# Synaptic vesicle membrane protein VAT-1 homolog (JEQ12_002706) in Ovis aries

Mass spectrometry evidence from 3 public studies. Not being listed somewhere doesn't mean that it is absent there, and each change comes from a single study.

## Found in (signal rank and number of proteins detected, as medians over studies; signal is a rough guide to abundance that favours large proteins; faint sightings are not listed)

lymphatic muscle cells; #74 of 770 (1 study)
liver; #380 of 4800 (1 study)

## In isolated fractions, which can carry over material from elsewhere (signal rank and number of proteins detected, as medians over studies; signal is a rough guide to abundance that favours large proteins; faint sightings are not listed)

amniotic epithelial cells, culture medium; #380 of 2400 (1 study)
amniotic epithelial cells, microvesicle-depleted culture medium; #440 of 2100 (1 study)